== FSCN1 – Fascin, Macaca mulatta ==

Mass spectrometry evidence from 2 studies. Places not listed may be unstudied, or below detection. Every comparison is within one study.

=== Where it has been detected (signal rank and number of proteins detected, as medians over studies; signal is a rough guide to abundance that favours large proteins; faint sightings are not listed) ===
• frontal pole — #160 of 6000 (1 study)
• ovary — #140 of 4400 (1 study)
• superior temporal gyrus — #170 of 6000 (1 study)
• supramarginal gyrus — #170 of 6200 (1 study)
• hippocampus — #170 of 5800 (1 study)
• spleen — #220 of 6400 (1 study)
• hypothalamus — #220 of 6100 (1 study)
• dorsolateral prefrontal cortex — #110 of 1100 (1 study)
• primary visual cortex — #120 of 1200 (1 study)
• entorhinal cortex — #140 of 1300 (1 study)
• lung — #390 of 6200 (1 study)
• pituitary gland — #510 of 7200 (1 study)
• adrenal gland — #580 of 7100 (1 study)
• uterus — #520 of 4800 (1 study)
• thymus — #650 of 6800 (1 study)
• skin of back — #590 of 5300 (1 study)
• facial skin — #520 of 3400 (1 study)
• cecum — #860 of 6500 (1 study)
• ileocecum — #830 of 5300 (1 study)
• thyroid gland — #810 of 5000 (1 study)
• aortic arch — #890 of 4800 (1 study)
• fallopian tube — #1100 of 6400 (1 study)
• kidney — #1300 of 5900 (1 study)
• stomach — #1500 of 6600 (1 study)
• liver — #1300 of 4900 (1 study)
• duodenum — #1500 of 5900 (1 study)
• femoral artery — #1200 of 3500 (1 study)
• carotid artery — #1400 of 4500 (1 study)
• heart — #1500 of 3300 (1 study)
• skeletal muscle — #1300 of 2000 (1 study)
• femoral vein — #1800 of 3300 (1 study)
• pancreas — #2400 of 5300 (1 study)

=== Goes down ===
• elderly (23-27 years) vs juvenile (3 years) — ovary of female rhesus macaques — 2.2x (n=4)